# DNA topoisomerase 2-binding protein 1 (topbp1) in Danio rerio

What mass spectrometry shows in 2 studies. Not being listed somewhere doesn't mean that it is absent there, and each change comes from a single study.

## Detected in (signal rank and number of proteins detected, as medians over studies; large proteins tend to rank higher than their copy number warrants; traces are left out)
  embryo  no. 2600 of 3800 (1 study)

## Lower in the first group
  zebrafish PAC2 embryonic cell line cultured cells | day 14 (stationary phase) vs day 8 (exponential phase) | 1.6x (n=4)
  zebrafish PAC2 embryonic cell line cultured cells | day 28 (late stationary phase) vs day 4 (early exponential phase) | 3.2x (n=3)
  zebrafish PAC2 embryonic cell line cultured cells | day 18 (early stationary phase) vs day 7 (mid-exponential phase) | 2.7x (n=3)